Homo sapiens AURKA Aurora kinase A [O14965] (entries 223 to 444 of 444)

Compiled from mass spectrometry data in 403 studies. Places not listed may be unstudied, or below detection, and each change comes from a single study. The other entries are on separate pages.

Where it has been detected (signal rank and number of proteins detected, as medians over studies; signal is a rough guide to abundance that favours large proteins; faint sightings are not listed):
- SW1463 cells [#5300 of 8600 (1 study)]
- hESC-derived organoids [#4900 of 7200 (1 study)]
- SH-SY5Y cells [#5500 of 8700 (3 studies, 5100 to 5600)]
- colon organoids [#5100 of 7500 (1 study)]
- TT cells [#5400 of 8100 (1 study)]
- SK-N-BE(2) cells [#5300 of 7600 (1 study)]
- colorectal tumor [#6100 of 10000 (1 study)]
- KCNR cells [#5800 of 8700 (1 study)]
- LNCaP cells [#5900 of 8800 (1 study)]
- LS180 cells [#7100 of 11000 (1 study)]

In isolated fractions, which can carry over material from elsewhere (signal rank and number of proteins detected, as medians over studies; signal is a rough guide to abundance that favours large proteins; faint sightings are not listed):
- culture medium, virions (Mason-Pfizer monkey virus with Homo sapiens) [#17 of 140 (1 study)]
- KBM-7 cells, chromatin [#820 of 3200 (1 study)]
- KE-37 cells, centrosomes [#790 of 3000 (1 study)]
- virions (Zaire ebolavirus with Homo sapiens) [#840 of 3300 (1 study)]

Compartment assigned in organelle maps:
- nucleus (UniProt gives cytoplasm and cytoskeleton) [U2OS cells, Flp-In 293 cells, HEK293 cells, CFBE41o- cells]
- cytosol, including cytoskeleton [HCC827 cells, U251 cells]

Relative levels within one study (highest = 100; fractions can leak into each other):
- HCC1954 cells 100, BT-549 cells 73, HCC1937 cells 67, HCC1569 cells 66, down to HCC70 cells 42
- SUM149PT cells 100, MDA-MB-157 cells 84, BT-20 cells 66, HCC1419 cells 59, down to T47D cells 37
- induced pluripotent stem cells 100, embryoid bodies 72, foreskin fibroblasts 27
- HT-29 cells 100, induced pluripotent stem cells 89, RKO cells 41
- embryonic stem cells 100, embryoid bodies 56, foreskin fibroblasts 49
- COR-L24 cells 100, KYSE-270 cells 92, SU.86.86 cells 87, TT cells 24
- induced pluripotent stem cells 100, iPSC-derived endothelial cells 14, HUVEC 10
- HuH-6 cells 100, PLC/PRF/5 cells 86, PH5CH hepatocytes 74, HLF cells 65, down to SNU-387 cells 21
- NCI-H2030 cells 100, BLM cells 71, K562 cells 44, NCI-H1975 cells 41, down to Jurkat cells 24
- PANC-1 cells 100, MIA PaCa-2 cells 72, SW1990 cells 65, AsPC-1 cells 54, down to Panc 10.05 cells 11
- Huh-6 cells 100, PLC/PRF/5 cells 86, PH5CM-LTb1 cells 74, PH5CH cells 74, down to SNU-387 cells 20
- fractions of MDA-MB-231 cells: small extracellular vesicles 100, blebbisomes 46, motile vesicles 45, large extracellular vesicles 21

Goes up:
- human oocytes and preimplantation embryos from clinically discarded material | 2-cell embryo vs germinal vesicle oocyte | 3.1x (n=2)
- human A375 melanoma cells | CR-1-31-B (10 nM, 36 h) vs DMSO | 1.7x (n=4)
- human A549 cells | NS1 G184R vs NS1 G184 virus (F103/M106 background) | 2.2x (n=6)
- primary B cells isolated from human peripheral blood and cultured | EBV infection (2 days) vs uninfected | 2.8x (n=3)
- primary B cells isolated from human peripheral blood and cultured | EBV infection (4 days) vs uninfected | 34x (n=3)
- primary B cells isolated from human peripheral blood and cultured | EBV infection (7 days) vs uninfected | 28x (n=3)
- primary B cells isolated from human peripheral blood and cultured | EBV infection (14 days) vs uninfected | 26x (n=3)
- primary B cells isolated from human peripheral blood and cultured | EBV infection (28 days) vs uninfected | 15x (n=3)
- cultured human cells | covalent PIN1 inhibitor CL41 vs DMSO | 1.7x (n=2)
- human HCC44 lung adenocarcinoma cells | 2 Gy irradiation vs sham, 6 h after | 2.2x (n=4)
- human HCT116 cells with dTAG-tagged Symplekin | dTAG ligand treatment vs untreated | 1.7x (n=4)
- crude chromatin fraction of human HEK293 cells | heat shock vs control | 2.2x (n=3)
- crude chromatin fraction of human HEK293 cells | heat shock followed by recovery vs control | 2.3x (n=3)
- urea-soluble insoluble fraction of human HEK293 cells transfected with huntingtin exon 1 constructs | Httex1 72Q vs Httex1 16Q | 12x (n=3)
- urea-soluble insoluble fraction of human HEK293 cells transfected with huntingtin exon 1 constructs | Httex1 72Q-GFP vs GFP alone | 17x (n=3)
- human HEK293 cells with dTAG knock-in of PPP2CA | dTAG13 vs DMSO | 1.6x (n=3)
- human HEK293T cells | chronic heat stress 39 °C for 1 day vs 37 °C, wild type | 2.4x (n=3)
- human HEK293T cells | chronic heat stress 39 °C for 4 days vs 37 °C, wild type | 1.6x (n=3)
- human HEK293T cells | chronic heat stress 39 °C for 1 day vs 37 °C, Hsp90α knockout | 2.3x (n=3)
- human HEK293T cells | chronic heat stress 39 °C for 4 days vs 37 °C, Hsp90α knockout | 1.6x (n=3)
- human HEK293T cells | MG132 vs DMSO in complete medium | 2.6x (n=4)
- human HEK293T cells | MLN4924 vs DMSO in complete medium | 3.6x (n=4)
- human HEK293T cells | MG132 vs DMSO in cysteine-free medium | 1.8x (n=4)
- human HEK293T cells | MLN4924 vs DMSO in cysteine-free medium | 2.5x (n=4)
- human Hep3B hepatoma cells with endogenous PNPLA3 (HiBiT-tagged) | PNPLA3-I148M vs wild-type PNPLA3, both treated with oleic acid for 16 h | 1.4x (n=8)
- human HFF-1 foreskin fibroblasts | HCMV infection (72 h) vs mock, in ZAP knockout cells | quantified only in KO HCMV 72h (n=4)
- human HT-1080 fibrosarcoma cells | elesclomol with CuCl2 vs vehicle (DMSO) | 1.4x (n=3)
- human HT-1080 cells | NCGC-6782 (1 µM, 24 h) vs DMSO | 2x (n=4)
- human HT-1080 cells | PSTK knockout vs wild type | 1.7x (n=5)
- human HT-1080 cells | PSTK knockout vs wild type, both treated with BSO | 3.6x (n=5)
- human hTERT-RPE-1 cells synchronised with palbociclib | 6 h (S phase) vs 0 h after release from palbociclib arrest | 2x (n=2)
- human hTERT-RPE-1 cells synchronised with palbociclib | 10 h (G2) vs 0 h after release from palbociclib arrest | 3.2x (n=2)
- human hTERT-RPE-1 cells synchronised with palbociclib | 15 h (M/early G1) vs 0 h after release from palbociclib arrest | 4.1x (n=2)
- human IMR90 lung fibroblasts | 8 uM Bortezomib (4 h) vs untreated, proliferative cells | 1.6x (n=4)
- human IMR90 lung fibroblasts | 8 uM Bortezomib (4 h) vs untreated, senescent cells | 1.6x (n=4)
- human induced pluripotent stem cells 201B7 vs human dermal fibroblasts HDF1388 in culture | iPSC 201B7 vs parental dermal fibroblasts | 2.6x (n=3)
- human K029A melanoma cells | pitavastatin plus GGPP vs pitavastatin alone, in BRAF-inhibitor resistant cells | 2.3x (n=3)
- human K562 cells separated by centrifugal elutriation | G2 phase vs G1 phase | 1.7x (n=3)
- early-stage non-small cell lung cancer tumours | squamous cell carcinoma vs adenocarcinoma | 1.4x (n=32)
- early-stage non-small cell lung cancer tumours | large cell carcinoma vs adenocarcinoma | 1.6x (n=22)
- early-stage non-small cell lung cancer tumours | large cell neuroendocrine carcinoma vs adenocarcinoma | 2x (n=10)
- human MDA-MB-231 triple-negative breast cancer cells | cisplatin-resistant vs cisplatin-sensitive | 1.7x (n=3)
- human MDA-MB-231 triple-negative breast cancer cells | cisplatin-resistant vs cisplatin-sensitive | 1.8x (n=3)
- human MDA-MB-231 breast cancer cells | CX-5461 (18 h) vs untreated | 2.2x (n=5)
- human MDA-MB-231 triple-negative breast cancer cells | TR-57 (150 nM, 48 h) vs DMSO vehicle | 2x (n=11)
- human MDA-MB-231 breast cancer cells vs human MCF-10A breast epithelial cells | MDA-MB-231 triple-negative breast cancer cells vs non-tumorigenic MCF-10A cells | 4.5x (n=9)
- human MDA-MB-468 breast cancer cells | CD44 siRNA knockdown vs control | 1.5x (n=3)
- human MEL202 uveal melanoma cells with SF3B1 R625G mutation | talazoparib (50 nM, 48 h) vs DMSO | 2.1x (n=3)
- human MEL202 R625G-DEG (SF3B1 revertant, degron knock-in) uveal melanoma cells | talazoparib (50 nM, 48 h) vs DMSO | 1.5x (n=2)
- human OV231 ovarian cancer cells | wheldone (1 µM, 24 h) vs DMSO | 3.6x (n=3)
- human OV81.2 ovarian cancer cells | wheldone (1 µM, 24 h) vs DMSO | 2.7x (n=3)
- human OVCAR3 ovarian cancer cells | wheldone (1 µM, 24 h) vs DMSO | 2.5x (n=3)
- human PC3 prostate cancer cells vs human RWPE-1 benign prostate epithelial cells | PC3 prostate cancer cells vs benign RWPE-1 cells, both in MEM | 1.8x (n=3)
- human PSN1 pancreatic cancer cells | JNJ-64619178 plus indisulam (96 h) vs DMSO | 2.2x (n=8)
- human SK-N-BE2 neuroblastoma cells | VZV infection (48 h) vs uninfected | 2.2x (n=12)
- human SK-N-BE2 neuroblastoma cells | VZV infection (30 h) vs uninfected | quantified only in VZV 30 h (n=4)
- human U251 glioblastoma cells | 10 µM ALGERNON (72 h) vs untreated | 2.4x (n=3)
- human U251 glioblastoma cells under continuous temozolomide treatment | temozolomide for 6 days vs untreated | 2.2x (n=5)
- human U251 glioblastoma cells under continuous temozolomide treatment | temozolomide for 21 days vs untreated | 1.8x (n=5)

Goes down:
- human 1BR3-hTERT immortalized fibroblasts | 6 Gy irradiation (48 h) vs untreated, in PBRM1 knockout cells | 2.6x (n=2)
- human A375 melanoma cells | riboflavin-deficient vs 1 µM riboflavin medium, 144 h | 2.2x (n=5)
- human A431 epidermoid carcinoma cells | gefitinib (48 h) vs untreated, both with control siRNA | 1.5x (n=3)
- human A549 cells | PR8 wild-type influenza A virus infection vs mock | 2x (n=6)
- human A549 cells | PR8 virus with NS1 F103/M106 infection vs mock | 4.5x (n=6)
- human A549 cells | NS1 G184R vs NS1 G184 virus (dsRNA-binding mutant, F103/M106 background) | 1.7x (n=6)
- human A549 lung adenocarcinoma cells | bleomycin (60 ug/mL, 72 h) vs DMSO control | 2.5x (n=5)
- human A549-ACE2 cells | SARS-CoV-2 infection (24 h) vs uninfected | 1.4x (n=2)
- human A673 Ewing sarcoma cells | 3D culture vs 2D adherent culture, control shGFP cells | 1.5x (n=3)
- human BT474 breast cancer cells | 20 µM E2 vs untreated | 4.2x (n=4)
- human Caco-2 cells | TNFa-mix vs untreated | quantified only in untreated (n=6)
- 10-week cortical organoids differentiated from human induced pluripotent stem cells vs human induced pluripotent stem cells (UCLiOO017-A-1 line) | cortical organoids (IDMA medium) vs undifferentiated iPSCs | quantified only in iPSC (n=3)
- cultured human cancer cells carrying mutant p53 R273H | p62 knockdown vs control shRNA | 1.5x (n=2)
- cultured human cells (FamC set) | Torin vs DMSO | 1.7x (n=4)
- cultured human cells (FamB set) | Torin vs DMSO | 1.8x (n=4)
- human DU145 prostate cancer cells | GC7 vs untreated | 2.3x (n=3)
- embryoid bodies differentiated from human hi12 iPSCs vs human hi12 induced pluripotent stem cells | embryoid bodies vs iPSCs | 1.4x (n=3)
- embryoid bodies differentiated from human H9 embryonic stem cells vs human H9 embryonic stem cells | embryoid body differentiation vs undifferentiated stem cells | 1.7x (n=3)
- embryoid bodies differentiated from human HS980 embryonic stem cells vs human HS980 embryonic stem cells | embryoid body differentiation vs undifferentiated stem cells | 1.8x (n=3)
- FACS-sorted erythroid cells from in vitro differentiation of human CD34+ hematopoietic stem and progenitor cells | orthochromatic stage vs polychromatophilic stage | 4.3x (n=4)
- patient-derived GNS166 glioma stem cells | 5 µM DDI199 (48 h) vs untreated | 8.8x (n=3)
- patient-derived GNS166 glioma stem cells cultured as adherent neural stem cell cultures | 5 µM FRB44 vs untreated | 7.1x (n=4)
- patient-derived GNS166 glioma stem cells cultured as adherent neural stem cell cultures | 5 µM FRB56 vs untreated | 5.1x (n=4)
- human GSC456 glioblastoma stem cells | YRDC knockdown vs control knockdown, both in high threonine medium | 1.5x (n=4)
- human HCC827 lung adenocarcinoma cells | gefitinib-resistant HCC827/GR vs parental HCC827 | 30x (n=3)
- human HCCLM3 hepatocellular carcinoma cells | TGFB1 (10 ng/mL, 48 h) vs untreated | 17x (n=3)
- human HCT116 cells with auxin-inducible degron-tagged UPF1 | auxin-induced UPF1 depletion (18 h) vs DMSO | 1.6x (n=5)
- human HEK293 cells | MRPS27 knockout vs wild type | quantified only in wild-type (n=4)
- human HEK293 cells | BI03058451 (1 µM, 24 h) vs DMSO | 2.1x (n=3)
- human HEK293 cells | cycloheximide (100 µg/ml, 24 h) vs DMSO | 1.8x (n=3)
- human HEK293 cells | CC-885 (1 µM, 24 h) vs DMSO | 1.7x (n=3)
- human HEK293T cells | cysteine-free medium vs complete medium (24 h) | 1.8x (n=4)
- human HEK293T cells | cysteine-free vs cysteine-containing medium, LRRC58 siRNA | 1.9x (n=3)
- human HepG2 hepatoma cells | acetaminophen plus interleukin-6 vs interleukin-6 alone | 1.9x (n=3)
- human HepG2 hepatoma cells | acetaminophen vs DMSO vehicle | 1.9x (n=3)
- human Hs578T breast cancer cells | CD44 siRNA knockdown vs control | 1.4x (n=3)
- human HT-1080 fibrosarcoma cells | RSL3 vs vehicle (DMSO) | 1.3x (n=3)
- human HT29 colorectal cancer cells | PHD2 and GSTP1 double knockout vs control | 3.3x (n=3)
- human HT-29 colorectal adenocarcinoma cells | 25 µM mitragynine (24 h) vs DMSO vehicle | quantified only in vehicle control (n=5)
- human Huh7 hepatoma cells | 10 mM FAC with copper vs untreated | 1.6x (n=4)
- NP-40-soluble fraction of human IMR90 lung fibroblasts | replicative senescent vs proliferative | 1.9x (n=4)
- NP-40-soluble fraction of human IMR90 lung fibroblasts | replicative senescent vs proliferative, both ATP-supplemented | 1.8x (n=4)
- total lysate of human IMR90 lung fibroblasts | replicative senescent vs proliferative | 1.6x (n=4)
- proliferative early-passage human IMR90 lung fibroblasts | Inflachromene (5 days) vs untreated | quantified only in untreated (n=3)
- proliferative early-passage human IMR90 lung fibroblasts | serum starvation (0.01% FBS, 1 day) vs complete medium | 6.1x (n=3)
- proliferative early-passage human IMR90 lung fibroblasts | hydrogen peroxide (2 h, lysed 24 h later) vs untreated | 3.4x (n=3)
- human IMR90 lung fibroblasts | replicative senescence vs proliferative cells | 1.9x (n=4)
- induced hepatocytes differentiated from human iPSCs in culture vs human induced pluripotent stem cells | induced hepatocytes vs iPSCs, both control | quantified only in iPSC control (n=5)
- human hiPSC-derived Ngn2-induced neurons vs human hiPSCs | Ngn2-induced neurons (18 days) vs hiPSCs | 4.3x (n=2)
- H9 human embryonic stem cells differentiating into induced neurons by NGN2 induction | day 1 vs day 0 of neuronal differentiation | 1.4x (n=2)
- H9 human embryonic stem cells differentiating into induced neurons by NGN2 induction | day 2 vs day 0 of neuronal differentiation | 2.6x (n=2)
- H9 human embryonic stem cells differentiating into induced neurons by NGN2 induction | day 4 vs day 0 of neuronal differentiation | 7.1x (n=2)
- H9 human embryonic stem cells differentiating into induced neurons by NGN2 induction | day 6 vs day 0 of neuronal differentiation | 6.1x (n=2); this study has 3 more such comparisons
- human iPSC-derived cells carrying doxycycline-inducible NGN2, cultured feeder-free | day 7 of neuronal induction vs undifferentiated iPSCs | quantified only in iPSC (n=3)
- human iPSC-derived cells carrying doxycycline-inducible NGN2, cultured feeder-free | day 14 of neuronal induction vs undifferentiated iPSCs | 15x (n=3)
- human iPSC-derived endothelial cells vs human induced pluripotent stem cells | iPSC-derived endothelial cells (day 21) vs undifferentiated iPSCs | 6x (n=3)
- human induced pluripotent stem cells differentiated into keratinocytes in culture | day 17 of differentiation vs day 0 | 4.7x (n=5)
- human KOLF2.1J iPSCs differentiated into neurons in culture | day 3 of neuronal differentiation vs undifferentiated iPSCs | 2.6x (n=5)
- human KOLF2.1J iPSCs differentiated into neurons in culture | day 7 of neuronal differentiation vs undifferentiated iPSCs | 21x (n=5)
- human KOLF2.1J iPSCs differentiated into neurons in culture | day 10 of neuronal differentiation vs undifferentiated iPSCs | quantified only in day 0 (n=5)
- human KOLF2.1J iPSCs differentiated into neurons in culture | day 21 of neuronal differentiation vs undifferentiated iPSCs | quantified only in day 0 (n=5)
- human KOLF2.1J iPSCs differentiated into neurons in culture | day 28 of neuronal differentiation vs undifferentiated iPSCs | quantified only in day 0 (n=5)
- human Ff-I01 iPSCs differentiated into hepatocyte-like cells in 2D culture | day 4 of differentiation vs day 0 iPSCs | 2.2x (n=2)
- human Ff-I01 iPSCs differentiated into hepatocyte-like cells in 2D culture | day 7 of differentiation vs day 0 iPSCs | 2.6x (n=3)
- human Ff-I01 iPSCs differentiated into hepatocyte-like cells in 2D culture | day 9 of differentiation vs day 0 iPSCs | 2.1x (n=3)
- human Ff-I01 iPSCs differentiated into hepatocyte-like cells in 2D culture | day 11 of differentiation vs day 0 iPSCs | 4.2x (n=3); this study has 3 more such comparisons
- human K029A melanoma cells | pitavastatin (24 h) vs DMSO, in BRAF-inhibitor resistant cells | 2.2x (n=3)
- chronically BRAF-inhibitor adapted human K029A melanoma cells | pitavastatin (24 h) vs DMSO, in LacZ-expressing cells | 1.4x (n=3)
- human K562 cells with SNORD98 gene inactivated | PMA vs untreated, in SNORD98-inactivated cells | 2.1x (n=4)
- human K562 chronic myeloid leukemia cells and their imatinib-resistant derivative ImR | imatinib vs untreated in K562 | 1.5x (n=4)
- human LNCaP prostate cancer cells vs human RWPE-1 benign prostate epithelial cells | LNCaP prostate cancer cells vs benign RWPE-1 cells, both in MEM | 2.2x (n=3)
- human LNCaP cells grown in charcoal-stripped serum medium | 10 nM R1881 vs ethanol vehicle | quantified only in vehicle (n=3)
- human LNCaP cells | compound T (48 h) vs DMSO | 2.7x (n=3)
- human LUHMES cells differentiated towards neurons in culture | day 15 of differentiation vs day 0, wild type | quantified only in WT day 0 (n=3)
- human MDA-MB-231 breast cancer cells | CD44 siRNA knockdown vs control | 1.6x (n=3)
- human MDA-MB-231 breast cancer cells | palbociclib (7 days) vs DMSO, in serum-containing medium | 2.9x (n=2)
- human MDA-MB-231 breast cancer cells | palbociclib (7 days) vs DMSO, serum-free medium for the last 24 h | 2.8x (n=3)
- human MDA-MB-231 breast cancer cells | actinomycin D (18 h) vs untreated | 2.1x (n=5)
- human MIA PaCa-2 pancreatic cancer cells | JPH203 vs untreated | 1.8x (n=3)
- human MM.1S multiple myeloma cells | palbociclib (24 h) vs DMSO | 2.7x (n=2)
- human MM.1S multiple myeloma cells | YKL-06-102 (24 h) vs DMSO | 2.3x (n=2)
- human MM1.S multiple myeloma cells | dexamethasone plus spironolactone 10 µM vs solvent control | 1.5x (n=4)
- human MM.1S multiple myeloma cells | E14 (1 µM, 18 h) vs DMSO | 2.1x (n=4)
- human NCI-H1944 lung adenocarcinoma cells | IFN-γ (48 h) vs no IFN-γ, both with negative control siRNA | 1.5x (n=3)
- human NCI-H1944 lung adenocarcinoma cells | IFN-γ (24 h) vs no IFN-γ, both with PTP4A1 siRNA | 1.6x (n=3)
- human NCI-H1944 lung adenocarcinoma cells | IFN-γ (48 h) vs no IFN-γ, both with PTP4A1 siRNA | 2.4x (n=3)
- human OMM2.5 uveal melanoma cells expressing Cas9 with a doxycycline-inducible CDS2 sgRNA | doxycycline-induced CDS2 knockout vs DMSO vehicle | 3.8x (n=3)
- human PANC-1 pancreatic cancer cells | RMC-7977 (24 h) vs DMSO | 2.4x (n=3)
- human PANC-1 pancreatic cancer cells | RMC-7977 (168 h) vs DMSO | 2.4x (n=3)
- human pancreatic ductal adenocarcinoma cells | sotorasib (5 days) vs DMSO | 2x (n=3)
- human PaTu-8988T pancreatic cancer cells | 5 uM brequinar (24 h) vs DMSO | 1.3x (n=3)
- human PC3 cells | compound T (48 h) vs DMSO | 5x (n=3)
- human RC-K8 lymphoma cell clones | ZNF217 knockout vs wild type | 2x (n=4)
- human SH-SY5Y neuroblastoma cells | differentiated vs undifferentiated, wild type | 13x (n=3)
- human SKBR3 cells | 10-fold excess cysteine vs complete medium (24 h) | 2.4x (n=3)
- human pluripotent stem cells differentiating into cerebral organoids | 4 days vs 0 min of differentiation | 1.4x (n=4)
- human pluripotent stem cells differentiating into cerebral organoids | 8 days vs 0 min of differentiation | 1.7x (n=4)
- human SW1222 colorectal cancer cells | hypoxia vs normoxia, both at pH 6.4 | 2.3x (n=3)
- human SW1222 colorectal cancer cells | acidic pH 6.4 vs pH 7.4, both in hypoxia | 1.6x (n=3)
- human SW620 colorectal adenocarcinoma cells vs human SW480 colorectal adenocarcinoma cells | SW620 vs SW480 cells | 1.9x (n=3)
- PMA-differentiated human THP-1 macrophages vs human THP-1 cells | PMA-differentiated M0 macrophages vs undifferentiated THP-1 monocytes | quantified only in THP-1 monocytes (n=3)
- human naive pluripotent stem cells differentiated in 2D culture toward trophectoderm | 2% DMSO vs N2B27 medium without DMSO | 2x
- human UM-Chor1 chordoma cells expressing Cas9 | TBXT-inhibiting DARPin D4 vs control DARPin E3_5, both with non-targeting sgRNA | 1.7x (n=3)

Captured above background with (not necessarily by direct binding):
- glutathione-Sepharose pull-downs from human 293T cell lysate | GST-Spike tail (1237-1273) pull-down vs GST alone | 11x (n=3)
- anti-FLAG pull-downs from human cultured cells | FLAG-DICER pull-down vs empty vector pull-down, both with control siRNA | quantified only in DICER siCTRL (n=3)
- anti-HA pull-downs from human cultured cells arrested in mitosis with nocodazole and treated with BI-2536 | PLK1-3HA pull-down vs control pull-down | 5.2x (n=6)
- lncRNA RAP-MS pull-downs from human foreskin fibroblasts lytically infected with HCMV Toledo | RNA1.2 sense probe vs antisense probe | quantified only in RNA1.2 sense (n=2)
- anti-FLAG pull-downs from human haploid cells infected with influenza A/PR8 virus | PB2-FLAG virus pull-down vs untagged virus pull-down, in wild-type cells | quantified only in WT cells, PB2-FLAG (n=9)
- streptavidin pull-downs of biotinylated proteins from human HEK293T cells | N-terminal BirA-PAX3-FOXO1 proximity labelling vs BirA alone | 3.9x (n=4)
- XO44 probe pull-downs from human HEK293T cells | XO44 probe pull-down vs no-probe control | 15x (n=2)
- XO44 kinase-probe pull-downs from human HEK293T cells | XO44 probe vs no probe | quantified only in probe only (n=2)
- streptavidin pull-downs of biotinylated proteins from human HEK293T cells expressing BioID-Myc constructs | BioID-Myc-EYA4 pull-down vs BioID-Myc alone | 17x (n=4)
- streptavidin pull-downs of APEX2-labelled proteins from doxycycline-induced human HEK293T cells expressing APEX2 fusion constructs | wild-type TTP-APEX2 pull-down vs GFP-APEX2 control | 2.1x (n=3)
- streptavidin pull-downs of biotinylated proteins from human HEK-293T cells transduced with lentiviral constructs | TurboID::SQSTM1 pull-down vs TurboID alone | 4.5x (n=4)
- Strep-Tactin pull-downs from human HEK293T cells | AKAP2 pull-down vs empty vector pull-down | 4.3x (n=3)
- streptavidin pull-downs with biotinylated monobodies from human K562 cell lysate | AS25 monobody pull-down vs HA4 Y87A control monobody pull-down | 33x (n=3)
- anti-GFP pull-downs from human MDA-MB-231 breast cancer cells stably expressing GFP or GFP-PRICKLE1 | GFP-PRICKLE1 pull-down vs GFP alone | quantified only in GFP-PRICKLE1 (n=2)
- XO44 probe pull-downs from human MV4-11 cells | XO44 probe vs no-probe vehicle | 19x (n=2)
- XO44 probe pull-downs from human MV4-11 cells | XO44 probe vs no probe | quantified only in Probe only (n=2)
- anti-HA immunoprecipitates from thymidine-synchronized S-phase human MV4-11 cells | HA-AURORA A pull-down vs empty vector control | 6000x (n=2)
- anti-HA immunoprecipitates from thymidine-synchronized S-phase human MV4-11 cells | HA-AURORA A pull-down vs empty vector control, both with RNase treatment | 6600x (n=2)
- anti-rabbit IgG and antibody pull-downs from human PC-3M prostate cancer cells | anti-KMT9α pull-down vs rabbit IgG | quantified only in KMT9α IP (n=3)
- streptavidin pull-downs from human RPE1 cells | XO44 probe vs DMSO without probe | quantified only in RPE1 XO44 (n=2)
- streptavidin pull-downs of biotinylated proteins from human RPE1 cells stably expressing mCherry-p62 | miniTurbo-mCherry-p62 proximity labelling vs mCherry-p62 without miniTurbo | 2.7x (n=4)
- streptavidin pull-downs of biotinylated proteins from human U87-MG cells expressing doxycycline-induced MX2 constructs with TurboID | MX2-TurboID fusion vs TurboID released from MX2 (T2A control), both infected with HSV-1 | quantified only in MX2 HSV-1 (n=4)

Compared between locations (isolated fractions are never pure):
- Homo sapiens | fibroblasts vs iPSCs | 3.7x lower (n=3)
- Homo sapiens | foreskin fibroblasts vs H9 embryonic stem cells | 1.7x lower (n=3)
- Homo sapiens | foreskin fibroblasts vs HS980 embryonic stem cells | 2x lower (n=3)
- Homo sapiens | HepG2 cells vs PH5CH hepatocytes | 2.1x lower (n=3)
- Homo sapiens | HUVECs vs iPSCs | 9.6x lower (n=3)
- Homo sapiens | hiPS cells vs HEK293 cells, both carrying inducible KRAB-dCas9 | 2.7x higher (n=3)
- extracellular vesicles from human MDA-MB-231 breast cancer cells | MoVes vs small EVs | 2.2x lower (n=3)
- Homo sapiens | RKO cells vs iPSCs | 2.1x lower (n=3)

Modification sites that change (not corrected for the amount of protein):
- K14 acetylation (O14965): human HAP1 cells | HDAC3 knockout with catalytically inactive HDAC3 vs wild type | 1.4x higher (n=3)
- K401 acetylation (O14965): human HAP1 cells | HDAC3 knockout with catalytically inactive HDAC3 vs wild type | 1.7x higher (n=3)